## E2k (Dihydrolipoyllysine-residue succinyltransferase component of 2-oxoglutarate dehydrogenase complex, mitochondrial) in Homo sapiens [Q16187]

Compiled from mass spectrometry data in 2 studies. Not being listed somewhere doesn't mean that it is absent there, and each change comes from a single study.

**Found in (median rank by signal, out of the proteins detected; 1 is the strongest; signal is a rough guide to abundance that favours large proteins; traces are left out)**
MCF7 cells — #4000 of 8300 (1 study)
HaCaT cells — #4500 of 8400 (1 study)
HEL cells — #3700 of 5500 (1 study)
U-87 MG cells — #4400 of 7400 (1 study)
A549 cells — #4800 of 8200 (1 study)
PC-3 cells — #5000 of 7500 (1 study)
HepG2 cells — #5200 of 7800 (1 study)
RKO cells — #5100 of 7400 (1 study)